## Replication protein A 32 kDa subunit (Rpa2), Mus musculus

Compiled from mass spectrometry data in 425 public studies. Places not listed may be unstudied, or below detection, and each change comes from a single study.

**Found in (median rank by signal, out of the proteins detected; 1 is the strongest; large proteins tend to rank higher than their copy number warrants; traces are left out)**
bone marrow pro/pre-B cells — no. 540 of 4200 (1 study)
CGR8 cells — no. 690 of 6000 (1 study)
marginal zone B cells — no. 650 of 4900 (1 study)
splenic marginal zone B cells — no. 650 of 4900 (1 study)
retinal progenitor cells — no. 660 of 4700 (1 study)
MEF cells — no. 750 of 5100 (1 study)
T cells — no. 790 of 5100 (4 studies, 610 to 1500)
CD8+ T cells — no. 890 of 6500 (15 studies, middle half 860 to 1200)
γδT17 cells — no. 880 of 6100 (1 study)
BMA3.1A7 cells — no. 880 of 5500 (1 study)
LSK hematopoietic stem and progenitor cells — no. 470 of 1500 (1 study)
lung adenocarcinoma cells — no. 900 of 5500 (1 study)
CD4+ T cells — no. 960 of 6100 (9 studies, middle half 720 to 1200)
pluripotent stem cells — no. 1000 of 7000 (1 study)
leukemia stem cells — no. 960 of 6100 (2 studies, 840 to 1100)
GT1-7 cells — no. 760 of 3700 (1 study)
Hoxb8 progenitor cells — no. 860 of 4800 (1 study)
spermatocytes — no. 1000 of 7000 (1 study)
blood progenitor cells — no. 1200 of 8300 (1 study)
thymus — no. 1100 of 7800 (3 studies, 840 to 2500)
gastruloids — no. 920 of 5000 (1 study)
IMG microglial cells — no. 1200 of 7700 (2 studies, 990 to 1300)
head — no. 1000 of 5800 (1 study)
hepatoma cells — no. 1200 of 8600 (1 study)
mini-oocytes — no. 1000 of 6000 (1 study)
embryonic cerebral cortex — no. 1100 of 6200 (2 studies, 870 to 1300)
spleen T cells — no. 790 of 3300 (1 study)
activated splenocytes — no. 980 of 5000 (1 study)
anterior presomitic mesoderm — no. 1200 of 7500 (1 study)
posterior presomitic mesoderm — no. 1200 of 7400 (1 study)
lineage-negative bone marrow cells — no. 890 of 4000 (1 study)
somites — no. 1200 of 7500 (1 study)
Ba/F3 cells — no. 1000 of 4900 (3 studies, 1000 to 1600)
AML cells — no. 1100 of 5600 (1 study)
round spermatids — no. 1200 of 6100 (2 studies, 1100 to 1300)
T-cell blasts — no. 1000 of 4100 (1 study)
bone marrow inflammatory monocytes — no. 1300 of 6700 (1 study)
fetal liver HSPCs — no. 980 of 3800 (1 study)
cytotoxic T cells — no. 1300 of 6600 (5 studies, 930 to 1500)
pancreatic epithelial cells — no. 1200 of 5400 (1 study)
J774A.1 cells — no. 1200 of 5900 (1 study)
pre-B cells — no. 900 of 3000 (2 studies, 840 to 950)
neural progenitor cells — no. 1100 of 4600 (2 studies)
embryonic stem cells — no. 1200 of 4900 (26 studies, middle half 880 to 1500)
Neuro-2a cells — no. 1200 of 5200 (4 studies, 550 to 1400)
oocytes — no. 1000 of 3600 (4 studies, 880 to 1800)
RAW264.7 cells (Mus musculus with Streptococcus suis) — no. 940 of 2800 (1 study)
neuroblastoma tumor — no. 1600 of 8200 (2 studies, 1400 to 1800)
preMegE bone marrow progenitors — no. 1200 of 4200 (1 study)
pancreatic cancer cells — no. 1500 of 7100 (1 study)
oocytes and preimplantation embryos — no. 940 of 2600 (1 study)
mIMCD-3 cells — no. 1300 of 5100 (2 studies, 1100 to 1500)
preCFU-E bone marrow progenitors — no. 1200 of 4400 (1 study)
neural stem cells — no. 1200 of 4000 (3 studies, 440 to 1800)
cancer-associated fibroblasts — no. 1400 of 5500 (1 study)
spleen B cells — no. 1500 of 5900 (2 studies, 1400 to 1500)
spleen — no. 1600 of 6600 (11 studies, middle half 1300 to 2200)
muscle stem cells — no. 1500 of 5900 (2 studies, 920 to 2000)
bone marrow — no. 1300 of 4400 (4 studies, 1000 to 1400)
iKras PDAC cells — no. 1400 of 5100 (1 study)
activated B cells — no. 1800 of 7800 (2 studies, 1400 to 2100)
blastocyst — no. 1300 of 4400 (3 studies, 1200 to 2500)
neocortex — no. 1400 of 5100 (1 study)
C2C12 cells — no. 1600 of 6100 (2 studies, 1500 to 1700)
late 2-cell embryo — no. 1500 of 5200 (2 studies, 1400 to 1600)
RAW264.7 cells — no. 1500 of 5300 (3 studies, 1400 to 1600)
testis — no. 1700 of 6600 (6 studies, 1400 to 4000)
hematopoietic progenitor cells — no. 1700 of 6600 (1 study)
spermatogonia — no. 1600 of 5900 (2 studies, 1100 to 2100)
full-grown oocytes — no. 1200 of 3200 (2 studies, 1100 to 1300)
bone marrow monocytes — no. 1300 of 4100 (1 study)
Hepa 1-6 cells — no. 1700 of 6100 (2 studies, 1200 to 2100)
lung tumor — no. 1500 of 5000 (2 studies, 1400 to 1600)
MIN6 cells — no. 1600 of 5600 (2 studies, 1200 to 1900)
small cell lung cancer cells — no. 1600 of 5700 (1 study)
Hoxb8-FL cells — no. 1100 of 2600 (1 study)
mammary tumor cells — no. 1100 of 2700 (1 study)
ovary — no. 1800 of 6900 (2 studies, 970 to 2600)
BV-2 cells — no. 1700 of 6100 (4 studies, 1200 to 3000)
embryo — no. 1600 of 5400 (2 studies, 1300 to 2000)
late 1-cell embryo — no. 1600 of 5200 (2 studies, 1500 to 1700)
2-cell embryo — no. 1100 of 2200 (1 study)
MII oocytes — no. 1600 of 5200 (3 studies, 1100 to 1700)
B cells — no. 1700 of 6000 (3 studies, 1500 to 2000)
jejunum — no. 1900 of 6700 (2 studies, 1800 to 1900)
4-cell embryo — no. 1400 of 3600 (2 studies, 1100 to 1600)
AML12 cells — no. 1700 of 5600 (2 studies, 1500 to 1900)
embryonic fibroblasts — no. 1700 of 5500 (23 studies, middle half 1200 to 2300)
Pfa1 embryonic fibroblasts — no. 1000 of 1900 (1 study)
CLU177 cells — no. 1500 of 4100 (1 study)
NCU10K cells — no. 1400 of 3600 (1 study)
reticulocytes — no. 1200 of 2700 (1 study)
macrophages — no. 1800 of 5500 (2 studies, 1700 to 1800)
pancreatic cancer organoids — no. 1800 of 5100 (1 study)
bone marrow neutrophils — no. 1600 of 4000 (3 studies, 1100 to 2700)
lymph node T cells — no. 2100 of 7000 (1 study)
paw skin — no. 2100 of 6900 (2 studies, 2000 to 2200)
immortalized bone marrow-derived macrophages — no. 1700 of 4400 (5 studies, 1300 to 1900)
MutuDC cells — no. 2000 of 6400 (1 study)
intestinal organoids — no. 1700 of 4600 (3 studies, 1200 to 2700)
cortical thymic epithelial cells — no. 1400 of 2900 (1 study)
forebrain excitatory neurons — no. 1800 of 4700 (1 study)
bone marrow-derived macrophages — no. 2000 of 6200 (8 studies, middle half 2000 to 2200)
tenocytes — no. 2100 of 6200 (1 study)
1-cell embryo — no. 1300 of 2500 (1 study)
E0771 cells — no. 2000 of 6000 (1 study)
spinal cord macrophages — no. 2400 of 8400 (1 study)
metaphase II oocytes — no. 1100 of 1600 (1 study)
femur — no. 2100 of 6200 (1 study)
primary myoblasts — no. 2000 of 6000 (1 study)
intestinal epithelial cells — no. 2300 of 7300 (1 study)
kidney medullary cells — no. 1700 of 4200 (1 study)
morula — no. 1700 of 4300 (2 studies, 1400 to 2100)
calvaria — no. 1800 of 4600 (1 study)
forearm bone — no. 2100 of 6400 (1 study)
naive CD8+ T cells — no. 1800 of 4700 (2 studies, 1600 to 2100)
tail tendon — no. 1300 of 2300 (1 study)
pelvis — no. 2100 of 6100 (1 study)
large intestine — no. 2400 of 7300 (1 study)
inhibitory forebrain neurons — no. 1700 of 3800 (1 study)
8-cell embryo — no. 1700 of 3900 (2 studies, 1700 to 1800)
MPC3 cells — no. 1400 of 2500 (1 study)
naive CD4+ T cells — no. 1800 of 3800 (3 studies, 1400 to 2300)
lung — no. 2500 of 7400 (8 studies, middle half 2100 to 3900)
fibroblasts — no. 2400 of 6400 (2 studies, 900 to 3900)
mast cells — no. 2400 of 6600 (1 study)
gonadal adipose tissue — no. 2400 of 6400 (1 study)
ML-1 cells — no. 2500 of 7000 (1 study)
blood basophils — no. 1800 of 3700 (1 study)
lens fiber cells — no. 1500 of 2300 (1 study)
subcutaneous white adipose tissue — no. 2400 of 6100 (3 studies, 2400 to 4000)
Th2 cells — no. 2600 of 7200 (2 studies, 1500 to 3700)
calvarial osteoblasts — no. 2100 of 4800 (1 study)
intestine — no. 2700 of 7800 (2 studies, 2200 to 3300)
midbrain — no. 2200 of 5100 (1 study)
3T3-L1 adipocytes — no. 1700 of 3000 (1 study)
bone marrow-derived dendritic cells — no. 1800 of 3200 (1 study)
preosteoclasts — no. 2300 of 5600 (1 study)
spinal cord stem cell cultures — no. 2200 of 4900 (1 study)
retina — no. 2400 of 5900 (6 studies, 1900 to 3800)
sublingual gland — no. 2000 of 3900 (1 study)
corpus callosum — no. 2200 of 4500 (1 study)
peripheral nerve — no. 1800 of 2900 (1 study)
splenic red pulp macrophages — no. 2600 of 6400 (1 study)
immortalized macrophages — no. 2400 of 4900 (1 study)
Hoxb8-derived neutrophils — no. 2100 of 3900 (1 study)
colon — no. 3100 of 8200 (4 studies, 2900 to 3200)
cortical neurons — no. 2700 of 6200 (4 studies, 2400 to 5900)
Th17 cells — no. 2300 of 4600 (2 studies, 1700 to 2900)
kidney glomerulus — no. 3300 of 8800 (1 study)
NIH-3T3 cells — no. 2400 of 4600 (6 studies, 1200 to 2600)
skeletal muscle — no. 3100 of 7500 (2 studies, 2500 to 3600)
LM3 cells — no. 2700 of 5800 (1 study)
glomerulus — no. 3100 of 7400 (2 studies, 2100 to 4000)
stomach — no. 3200 of 7700 (3 studies, 2500 to 3700)
forepaw — no. 2200 of 3500 (1 study)
epididymal white adipose tissue — no. 2900 of 6100 (2 studies, 2700 to 3100)
small intestine epithelium — no. 2400 of 4200 (2 studies, 2200 to 2700)
dorsal root ganglion — no. 3500 of 8800 (2 studies, 3400 to 3600)
microglia — no. 2900 of 6000 (9 studies, middle half 2400 to 3600)
cortical neurons (Mus musculus with West Nile virus) — no. 2600 of 4800 (1 study)
subcutaneous adipose tissue — no. 3000 of 6200 (2 studies, 2400 to 3500)
left ventricle — no. 2700 of 5000 (2 studies, 2300 to 3000)
small intestine — no. 2900 of 6000 (2 studies, 2500 to 3400)
soleus muscle — no. 2700 of 4900 (4 studies, 2500 to 3400)
LLC cells — no. 2800 of 5500 (1 study)
natural killer cells — no. 2600 of 4600 (1 study)
visceral adipose tissue — no. 3100 of 6300 (2 studies, 2300 to 3800)
spinal cord neural stem cells — no. 2900 of 5400 (1 study)
embryo head — no. 3400 of 7400 (1 study)
right ventricle — no. 2700 of 4900 (2 studies, 2100 to 3400)
neural retina — no. 3100 of 6200 (2 studies, 3000 to 3200)
tendon — no. 2400 of 3600 (1 study)
sciatic nerve — no. 3200 of 6400 (5 studies, 2100 to 4200)
peritoneal macrophages — no. 3300 of 6800 (1 study)
cerebral cortex — no. 3300 of 6900 (4 studies, 2500 to 4500)
B16 cells — no. 3000 of 5600 (1 study)
cerebellum — no. 3100 of 6000 (5 studies, 2300 to 4100)
back skin — no. 2400 of 3600 (1 study)
Pfa1 cells — no. 2600 of 4100 (1 study)
liver-recruited macrophages — no. 2800 of 4600 (1 study)
Paneth cells — no. 2800 of 4600 (1 study)
heart — no. 3000 of 5200 (8 studies, middle half 2600 to 3400)
NSC-34 cells — no. 3300 of 6300 (1 study)
induced regulatory T cells — no. 2600 of 3800 (1 study)
bEnd.3 cells — no. 3100 of 5300 (2 studies)
lung neutrophils — no. 2700 of 4200 (1 study)
liver — no. 3300 of 6000 (31 studies, middle half 2800 to 3900)
kidney — no. 3600 of 7100 (8 studies, middle half 2500 to 4400)
gonadal white adipocytes — no. 3800 of 7600 (1 study)
blood myeloid cells — no. 3400 of 6000 (1 study)
nucleus pulposus — no. 2900 of 4300 (1 study)
cardiomyocytes — no. 3300 of 5800 (2 studies, 3300 to 3400)
activated CD4+ T cells — no. 2900 of 4400 (1 study)
pancreatic islets — no. 3800 of 7200 (2 studies, 3100 to 4400)
hippocampus — no. 3700 of 7000 (6 studies, 2500 to 4900)
right atrium — no. 3300 of 5500 (2 studies, 2800 to 3800)
cecum — no. 2900 of 4200 (1 study)
glomeruli — no. 4500 of 9700 (1 study)
astrocytes — no. 3700 of 6800 (2 studies, 3500 to 4000)
ileum — no. 3500 of 6100 (1 study)
Paneth cells (Mus musculus with Salmonella enterica) — no. 3100 of 4600 (1 study)
pericytes — no. 3300 of 5000 (1 study)
N9 microglia — no. 3700 of 6300 (1 study)
cardiac outflow tract — no. 3700 of 6200 (1 study)
skin fibroblasts — no. 3400 of 5400 (1 study)
proximal colon — no. 3600 of 5900 (1 study)
brain endothelial cells — no. 4000 of 7200 (1 study)
brain — no. 4100 of 7400 (11 studies, middle half 2600 to 4600)
cortical astrocytes — no. 3800 of 6500 (1 study)
distal colon — no. 3700 of 6000 (1 study)
diaphragm — no. 3800 of 6100 (1 study)
MH22a cells — no. 3900 of 6300 (1 study)
kidney tubules — no. 3900 of 6600 (1 study)
striatum — no. 4000 of 6500 (2 studies, 2600 to 5300)
left atrium — no. 3700 of 5500 (1 study)
adipose tissue — no. 4000 of 6500 (1 study)
lung fibroblasts — no. 4200 of 7100 (1 study)
colon epithelial cells — no. 4100 of 6800 (3 studies, 1700 to 4700)
thoracic aorta — no. 4500 of 7900 (1 study)
brown adipose tissue — no. 3900 of 6100 (3 studies, 3800 to 4300)
B16-F10 cells — no. 4400 of 7400 (1 study)
podocytes — no. 4400 of 7400 (1 study)
forebrain — no. 4500 of 7600 (1 study)
colon epithelium (Mus musculus with Citrobacter rodentium) — no. 4300 of 6300 (1 study)
liver sinusoidal endothelial cells — no. 4400 of 6500 (1 study)
primary neurons — no. 5200 of 9200 (1 study)
pancreas — no. 4800 of 7400 (2 studies, 4600 to 4900)
hippocampal neurons — no. 4800 of 7300 (2 studies, 4600 to 5100)
thalamus — no. 6000 of 8800 (1 study)

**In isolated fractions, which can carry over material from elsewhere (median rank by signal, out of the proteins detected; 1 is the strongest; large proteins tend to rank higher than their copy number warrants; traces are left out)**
stem cells, chromatin — no. 640 of 4300 (1 study)
mesothelial cells, cytosol — no. 650 of 4200 (1 study)
embryonic stem cells, chromatin — no. 780 of 5700 (2 studies, 600 to 950)
GT1-7 cells, mitochondria — no. 650 of 3400 (1 study)
J774 macrophages, light membranes — no. 640 of 3100 (1 study)
leptotene/zygotene spermatocytes, chromatin — no. 490 of 1700 (1 study)
bone marrow, cytoplasm — no. 1100 of 7300 (1 study)
embryonic stem cells, mitotic chromosomes — no. 770 of 3100 (1 study)
embryonic stem cells, cytosol — no. 800 of 3300 (1 study)
GT1-7 cells, light organelle pellet — no. 870 of 3500 (1 study)
E0771 LM2 cells, plasma membrane — no. 860 of 3300 (1 study)
embryonic stem cells, nuclear extract — no. 780 of 2700 (1 study)
MH-S cells, extracellular vesicles — no. 1100 of 4300 (1 study)
C2C12 cells, cytoplasm — no. 1500 of 6900 (1 study)
embryonic stem cells, nucleus — no. 1400 of 5400 (2 studies, 1100 to 1700)
pluripotent stem cells, chromatin — no. 1700 of 5600 (1 study)
bone marrow, membranes — no. 2400 of 8500 (1 study)

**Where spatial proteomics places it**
cytoplasm (UniProt gives nucleus and pml body) — liver

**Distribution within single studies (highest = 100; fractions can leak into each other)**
thymus 100, spleen 54
microglia 100, BV-2 cells 56, cultured microglia 17
bone marrow 100, spleen 83, lung 64, large intestine 55, down to heart 33
paw skin 100, dorsal root ganglion 55, dorsal spinal cord 35, sciatic nerve 34

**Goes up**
anti-IgM (40 h) vs naive [B cells purified from lymph nodes of adult C57BL/6 mice]: 1.6x (n=3)
diet-induced obesity (high-fat diet) vs normal chow control [brown adipose tissue of adult male C57BL/6J mice]: 1.9x (n=6)
day 3 vs day 0 of reprogramming, CYLD-deficient [mouse embryonic fibroblasts and early iPSC colonies during reprogramming with Yamanaka factors]: 1.6x (n=3)
LPS (6 h) vs untreated, in MARCKS knockout cells [immortalized mouse macrophages with CRISPR MARCKS knockout]: 1.7x (n=3)
CCl4 vs olive oil control [liver of male C57BL/6 mice]: 1.7x (n=3)
hepatocyte Tsc1 knockout with RagA GTP vs wild type [livers of adult female mice after 24 h fasting]: 1.3x (n=4)
hepatocyte-specific Atg7 knockout vs control [cytoplasmic fraction of livers from 3-month-old C57BL/6 mice]: 1.9x
valinomycin with oleic acid vs valinomycin alone [mouse NIH-3T3 fibroblasts]: 2.4x (n=3)
spared nerve injury vs sham surgery, 14 days after [sciatic nerve of 4-week-old male mice]: 1.6x (n=6)

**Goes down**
midostaurin (100 nM, 24 h) vs untreated [subcellular fractions of mouse Ba/F3 cells expressing FLT3-ITD in the juxtamembrane domain]: 1.9x (n=3)
mTOR inhibitor (5 days) vs normal E4.5 [single pre-implantation mouse embryos]: 1.6x (n=4)
Compound 27 Elovl1 inhibitor (5 days) vs vehicle [cytoplasmic fraction of bone marrow cells from INR leukemic mice co-cultured with bone marrow endothelial cells]: 1.7x (n=3)
LPS (48 h) vs untreated, wild type [bone marrow-derived macrophages from mice]: 2.5x (n=3)
4 weeks vs 1 week of age [brain of C57BL/6J mice]: 1.7x (n=9)
CD3/CD28 activation for 48 h vs non-stimulated, empty vector [primary CD4+ T cells from mice transduced with an empty vector]: 1.7x (n=4)
serum/LIF steady state vs 2iL ground state [mouse E14Tg2a embryonic stem cells]: 1.7x (n=3)
heterozygous Chchd10 mutant knock-in vs wild type [heart tissue of mice]: 1.6x (n=4)
day 4 neutrophils vs day 0 progenitors, control cells [neutrophils differentiated from mouse Hoxb8 cells for 4 days vs mouse Hoxb8 cell-derived progenitors, before differentiation]: 3.1x (n=3)
Pam3CSK4 priming then transfected Kdo2-lipid A vs untreated [immortalized bone-marrow-derived macrophages from mice]: 1.6x (n=3)
differentiated enterocyte-like state (Wnt inhibition with IWP-2) vs crypt-like state (Wnt stimulation with CHIR99021) [mini-gut organoids grown from mouse Lgr5+ intestinal stem cells in Matrigel]: 1.7x (n=3)
differentiated (Wnt inhibition, IWP-2) vs crypt-like (Wnt stimulation, CHIR99021) [mini-gut organoids grown in Matrigel from mouse Lgr5+ intestinal stem cells]: 1.8x (n=3)
4 weeks vs 1 week of age [kidney of C57BL/6J mice]: 2.5x (n=10)
NPLC0393 vs no NPLC0393, both with CCl4 [liver of male C57BL/6 mice]: 1.3x (n=3)
4 weeks vs 1 week of age [liver of C57BL/6J mice]: 1.6x (n=10)
Neisseria OMVs (50 µg/mL, 24 h) vs PBS [mouse macrophages in culture]: 1.6x (n=3)
LPS (100 ng/ml, 24 h) vs untrained [macrophages differentiated in culture from mouse Hoxb8 progenitors with M-CSF]: 1.9x (n=4)
poly(I:C) (10 µg/ml, 24 h) vs untrained [macrophages differentiated in culture from mouse Hoxb8 progenitors with M-CSF]: 1.6x (n=4)
E15.5 vs E14 [neocortex lysate of CD-1 mice]: 2.3x (n=3)
P0 vs E17 [neocortex lysate of CD-1 mice]: 3.1x (n=3)
valinomycin vs vehicle [mouse NIH-3T3 fibroblasts]: 3.7x (n=3)
postnatal day 5 vs day 2 [oocytes isolated from mouse ovaries]: 1.7x (n=6)
Maea conditional knockout (Vav1-Cre) vs wild type [sorted blood reticulocytes of mice]: 1.5x (n=2)
4 weeks vs 1 week of age [spleen of C57BL/6J mice]: 1.9x (n=10)

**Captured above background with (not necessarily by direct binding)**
anti-beta-catenin pull-down vs IgG control pull-down, in wild-type cells [BCR-ABL1 transformed mouse pre-B leukemia cells expressing Ikzf1 and Ikzf3 (non-targeting control CRISPR), anti-beta-catenin pull-downs vs BCR-ABL1 transformed mouse pre-B leukemia cells expressing Ikzf1 and Ikzf3 (non-targeting control CRISPR), anti-IgG control pull-downs]: quantified only in WT beta-catenin IP (n=3)
V5-ETV1 anti-V5 pull-down vs V5 peptide-competed control [anti-V5 immunoprecipitates from mouse embryonic fibroblasts expressing V5-tagged ETV1]: 7.9x (n=2)
APEX2-CCNF biotinylation with biotin-phenol vs without biotin-phenol [streptavidin pull-downs from mouse N2a cells stably expressing myc-APEX2-CCNF]: quantified only in with biotin-phenol (n=3)

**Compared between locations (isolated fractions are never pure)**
dorsal spinal cord vs dorsal root ganglia [Mus musculus]: 1.5x lower (n=6)
hippocampus vs cerebral cortex [Mus musculus]: 1.7x higher (n=16)
kidney vs liver, ZT10 [Mus musculus nuclear extract]: 2.2x lower (n=3)
Lgr5-high cells vs Lgr5-low cells [Mus musculus]: 2.2x higher (n=12)
nucleus vs cytosol [mouse neural stem cells]: 1.7x lower (n=4)
TIS vs parental cell lysate [Mus musculus T-cell blasts]: 8.6x lower (n=3)
exosomes vs parental cell lysate [Mus musculus T-cell blasts]: 3.8x lower (n=3)
thymus vs spleen [Mus musculus]: 1.6x higher (n=3)

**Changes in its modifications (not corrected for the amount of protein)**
S29 phosphorylation (Q62193): etoposide (0.5 µM, 4 h) vs untreated [mouse embryonic stem cells grown in SILAC medium]: 1.6x higher (n=2)